Trypanosoma cruzi Tc00.1047053506933.60 Mitochondrial RNA binding protein, putative [Q4DCA9]

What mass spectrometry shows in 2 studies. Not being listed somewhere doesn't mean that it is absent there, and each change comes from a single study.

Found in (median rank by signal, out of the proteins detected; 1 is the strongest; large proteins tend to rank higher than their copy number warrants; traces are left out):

epimastigotes [rank 240 of 7500 (1 study)]
amastigotes [rank 300 of 4700 (1 study)]
trypomastigotes [rank 260 of 3400 (1 study)]
cultured cells [rank 540 of 1900 (1 study)]
cultured cells [rank 640 of 1900 (1 study)]